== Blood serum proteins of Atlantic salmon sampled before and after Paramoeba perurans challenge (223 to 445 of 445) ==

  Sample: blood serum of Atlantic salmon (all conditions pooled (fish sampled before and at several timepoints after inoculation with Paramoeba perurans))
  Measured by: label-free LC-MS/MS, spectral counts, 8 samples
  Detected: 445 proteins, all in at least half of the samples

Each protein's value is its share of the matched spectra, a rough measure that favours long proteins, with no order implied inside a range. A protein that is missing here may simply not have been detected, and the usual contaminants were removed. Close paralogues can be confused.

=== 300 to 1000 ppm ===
gene	description
c7b	Complement component C7
ckm3	creatine kinase
CLUS	Clusterin
CNDP1	Beta-Ala-His dipeptidase
COF2	Cofilin-2
col6a1	Collagen alpha-1(VI) chain
cpn1	Carboxypeptidase N catalytic chain isoform X1
ef1a	Elongation factor 1-alpha
ENO3	Beta-enolase
EPD	Ependymin
FA10	Coagulation factor X
fabp3	Fatty acid-binding protein, heart
HSP70	Heat shock cognate 70 kDa protein
il-1racp	Interleukin 1 receptor accessory protein
lcn15	Lipocalin-15
LDHB	L-lactate dehydrogenase
LIPO	Lipocalin
LOC100136539	Glycerol-3-phosphate dehydrogenase
LOC100194622	Adenylate kinase isoenzyme 1
LOC106560552	Coagulation factor XIII B chain isoform X1
LOC106561308	CD44 antigen
LOC106562343	Xaa-Pro dipeptidase
LOC106563105	Complement C1q-like protein 2
LOC106565579	C-type lectin domain-containing protein
LOC106567791	Moesin isoform X1
LOC106568124	Complement C1q-like protein 2
LOC106568976	Macrophage-capping protein
LOC106569653	Receptor-type tyrosine-protein phosphatase F
LOC106570233	Collagen alpha-1(XXII) chain isoform X1
LOC106570600	Biotinidase
LOC106571128	Apolipoprotein M
LOC106571395	Cation-independent mannose-6-phosphate receptor isoform X1
LOC106573648	Olfactomedin-4
LOC106578009	Urokinase plasminogen activator surface receptor
LOC106579285	Cytosolic non-specific dipeptidase
LOC106583677	Phospholipid transfer protein-like
LOC106585649	Complement C1q-like protein 2
LOC106586085	Myosin heavy chain, fast skeletal muscle
LOC106588296	Cytosolic non-specific dipeptidase
LOC106588577	Type-4 ice-structuring protein-like
LOC106590025	Integrin beta
LOC106590282	Collagen alpha-1(XVIII) chain isoform X1
LOC106590962	Ladderlectin
LOC106591551	Microfibril-associated glycoprotein 4 isoform X1
LOC106591788	Cartilage acidic protein 1 isoform X1
LOC106595424	Vascular cell adhesion protein 1-like isoform X1
LOC106597230	Mannose-specific lectin
LOC106597357	Complement C3
LOC106598299	Vascular cell adhesion protein 1 isoform X1
LOC106598884	Hemicentin-1-like
LOC106599956	Hemagglutinin/amebocyte aggregation factor
LOC106604359	Bifunctional epoxide hydrolase 2 isoform X1
LOC106604360	Coagulation factor VIII
LOC106605721	trypsin
LOC106606764	Uncharacterized protein isoform X1
LOC106607816	Clusterin
LOC106609001	Complement C1q-like protein 2
LOC106612366	Coagulation factor IX-like
LOC106612633	Transgelin
LOC106612870	Complement C4
LOC106612876	Periostin isoform X1
LOC106613533	Galectin-3-binding protein A
LOC106613828	Cysteine-rich motor neuron 1 protein
LOC123725480	Histone H1-like
LOC123725495	Histone H2A
LOC123730898	Biotinidase-like
LOC123741583	C-type lectin domain family 4 member M isoform X1
LOC123743150	trypsin
ly97.3	CD59 glycoprotein
ppia1	Peptidyl-prolyl cis-trans isomerase
PROF2	Profilin
pros1	Vitamin K-dependent protein S
ptgdsa	Neutrophil gelatinase-associated lipocalin isoform X1
RAB1A	Ras-related protein ORAB-1
RETB1	Plasma retinol-binding protein II
selenop	Selenoprotein Pa isoform X1
selenop2	Selenoprotein Pb
si:ch211-183d21.1	Uncharacterized protein si:ch211-183d21.1
tbb2c	Tubulin beta chain
TCO2	Transcobalamin-2
ttr	Transthyretin
tuba8l2	Tubulin alpha chain
ywhab2	14-3-3 protein beta/alpha-2

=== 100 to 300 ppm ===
gene_name	protein
6PGD	6-phosphogluconate dehydrogenase, decarboxylating
A0ABM3EU83	Glyceraldehyde-3-phosphate dehydrogenase
ahcy	adenosylhomocysteinase
ampd1	AMP deaminase
APOF	Apolipoprotein F
B2MG	Beta-2-microglobulin
CATH-2	Cathelicidin antimicrobial peptide
cd44b	CD44 antigen
CO8G	Complement component C8 gamma chain
col1a1a	Collagen, type I, alpha 1a
cotl1	Coactosin-like protein
dpt	Dermatopontin
ebi3	Interleukin-27 subunit beta
ENDD1	Endonuclease domain-containing 1 protein
eno	phosphopyruvate hydratase
f7	Coagulation factor VII
FABPH	Fatty acid-binding protein, heart
fbp2	Fructose-1,6-bisphosphatase isozyme 2
fgl1	Fibrinogen-like protein 1
FGL2	Fibroleukin
fn1a	Fibronectin
gpx3	Glutathione peroxidase
gpx4a	phospholipid-hydroperoxide glutathione peroxidase
GSTO1	Glutathione S-transferase omega
H1	Histone H1
HCE1	Metalloendopeptidase
hp	Haptoglobin
hsp90 beta	Heat shock protein 90-beta 1
ldha	L-lactate dehydrogenase
LOC100194559	Myosin binding protein H-like isoform X1
LOC100196094	Dipeptidyl peptidase 1
LOC100380384	Major vault protein
LOC100380643	Filamin-A isoform X1
LOC100380727	Transketolase
LOC106563244	Actinia tenebrosa protease inhibitors
LOC106564367	Aspartate aminotransferase
LOC106564782	EGF-containing fibulin-like extracellular matrix protein 1
LOC106564857	Malate dehydrogenase
LOC106566127	Inhibin beta B chain
LOC106566444	Perforin-1-like
LOC106568354	Thrombospondin-4-B
LOC106569632	Apolipoprotein A-IV
LOC106571140	Papilin-like
LOC106573026	Ectonucleotide pyrophosphatase/phosphodiesterase family member 2 isoform X1
LOC106573520	Zona pellucida sperm-binding protein 4
LOC106573639	Phosphatidylcholine-sterol acyltransferase
LOC106574371	Phospholipase A2 inhibitor 31 kDa subunit-like
LOC106574654	Vitamin K-dependent protein Z
LOC106575102	Neuropilin
LOC106575662	Uncharacterized protein isoform X1
LOC106576275	complement subcomponent C1r
LOC106578890	Snaclec 1
LOC106578953	Multiple inositol polyphosphate phosphatase 1
LOC106581666	Collagen alpha-3(VI) chain isoform X1
LOC106584496	Fibulin-1
LOC106586061	Collagen alpha-3(VI) chain isoform X1
LOC106587258	Cadherin-15
LOC106587288	Cadherin-11-like
LOC106587700	Uncharacterized protein LOC106587700
LOC106588939	Collagen alpha-2(I) chain isoform X1
LOC106590208	Carbonic anhydrase
LOC106591358	Uncharacterized protein isoform X1
LOC106596263	Protein Z-dependent protease inhibitor isoform X1
LOC106599177	Complement factor H
LOC106601078	Hemoglobin subunit alpha-like
LOC106601095	Insulin-like growth factor-binding protein complex acid labile subunit
LOC106602389	High mobility group protein B2
LOC106605686	Apolipoprotein C-II
LOC106606856	Anion exchange protein
LOC106608170	Actin, alpha cardiac muscle 1-like
LOC106610795	Glutaminyl-peptide cyclotransferase
LOC106613249	Pentraxin-related protein PTX3
LOC123723740	Apolipoprotein B-100
LOC123726114	Secreted protein
LOC123741599	Retinoic acid receptor responder protein 2
LOC123742395	Thioredoxin
lpp60	asparaginase
meltf	Serotransferrin
mep1a.2	Meprin A subunit
nid1a	Nidogen-1 isoform X1
oit3	Oncoprotein-induced transcript 3 protein
pfkmb	ATP-dependent 6-phosphofructokinase
PPIB	Peptidyl-prolyl cis-trans isomerase
prcp	Lysosomal Pro-X carboxypeptidase isoform X1
PRDX1	Peroxiredoxin-1
PSA1	Proteasome subunit alpha type
PSA5	Proteasome subunit alpha type
pvalb2	Parvalbumin
Q91483	Parvalbumin beta 2
serpina10a	Serpin peptidase inhibitor, clade A (Alpha-1 antiproteinase, antitrypsin), member 10a
si:ch211-284e20.8	Fetuin-B isoform X1
spp2	Secreted phosphoprotein 24
TBA	Tubulin alpha chain
TETN	Tetranectin
tgfbi	Transforming growth factor-beta-induced protein ig-h3
timp2a	Metalloproteinase inhibitor 2
TYB12	Thymosin beta
ubb	Polyubiquitin-C isoform X1

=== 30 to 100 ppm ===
gene	protein_name
AL7A1	Alpha-aminoadipic semialdehyde dehydrogenase
ALDOA	Fructose-bisphosphate aldolase
ARP2A	Actin-related protein 2
CATA	Catalase
CATD	Cathepsin D
COR1A	Coronin
DEFB3	Beta-defensin-3
EF2	Elongation factor 2
gstm.1	glutathione transferase
hyal3	Hyaluronidase
ILEU	Leukocyte elastase inhibitor
LEG	Galectin
LOC106561641	Contactin-1a
LOC106564953	Insulin-like growth factor-binding protein 4
LOC106567902	Alpha-2-antiplasmin isoform X1
LOC106568506	Dorsalin-1
LOC106578707	Plexin domain-containing protein 2 isoform X1
LOC106580764	Delta-like protein
LOC106580795	Bleomycin hydrolase
LOC106581008	Periostin isoform X1
LOC106584710	Poly [ADP-ribose] polymerase
LOC106585072	Aminopeptidase W07G4.4
LOC106586453	Phosphatidylcholine-sterol acyltransferase
LOC106588176	Protein S100
LOC106588893	Tubulointerstitial nephritis antigen-like
LOC106589959	calpain-2
LOC106590494	Apolipoprotein D
LOC106590829	Complement factor H
LOC106606009	Protein S100
LOC106611176	Proteasome subunit alpha type-6
LOC106612465	Serglycin
LOC123723654	Insulin-like growth factor-binding protein 2-A
masp2	Mannan-binding lectin serine protease 2 isoform X1
olfml3b	Olfactomedin-like protein 3A
postna	Periostin isoform X1
PSA3	Proteasome subunit alpha type
psap	Prosaposin isoform X1
ran	GTP-binding nuclear protein Ran
rps2	Small ribosomal subunit protein uS5
tba1a	Tubulin alpha chain
TIMP2	Metalloproteinase inhibitor 2
TR11B	Tumor necrosis factor receptor superfamily member 11B